# Tb927.11.4380 (ATP-dependent RNA helicase, putative), Trypanosoma brucei

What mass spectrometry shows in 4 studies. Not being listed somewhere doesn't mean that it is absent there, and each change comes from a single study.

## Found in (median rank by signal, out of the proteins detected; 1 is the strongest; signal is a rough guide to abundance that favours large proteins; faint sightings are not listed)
• bloodstream form | no. 2000 of 3900 (1 study)
• cultured cells | no. 2300 of 3800 (2 studies, 1900 to 2700)

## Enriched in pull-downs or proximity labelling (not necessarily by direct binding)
• eYFP-MVP1 pull-down vs untagged parental control, Triton X-100 high salt [anti-GFP pull-downs from procyclic-form Trypanosoma brucei brucei cells]: 2.1-fold (n=3)